**Protein changes in human chronic lymphocytic leukemia cells 1 hour after B-cell receptor stimulation**

Leukemic B cells from untreated chronic lymphocytic leukemia patients were stimulated ex vivo with anti-IgM F(ab')2 fragments plus CD40 ligand, IL-4 and IL-21, combining B-cell receptor engagement with T-cell-like help. Cells collected 1 hour later are compared with the same patients' cells before stimulation.

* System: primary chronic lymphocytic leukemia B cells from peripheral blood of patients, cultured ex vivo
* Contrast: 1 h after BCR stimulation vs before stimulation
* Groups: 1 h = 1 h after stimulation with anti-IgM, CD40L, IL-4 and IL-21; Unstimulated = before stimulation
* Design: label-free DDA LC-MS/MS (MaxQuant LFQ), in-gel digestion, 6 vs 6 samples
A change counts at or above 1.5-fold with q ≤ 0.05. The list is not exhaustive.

Of 2941 proteins tested, none was higher and 1 lower in “1 h” than in “Unstimulated”.

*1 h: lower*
* CapZ-interacting protein (RCSD1) [1.8×, 6/6 agree, q=0.004]

Protein levels barely move this early, consistent with the delay before transcriptional responses reach the proteome. The CapZ-interacting protein RCSD1 falls, and it stays lower at later times.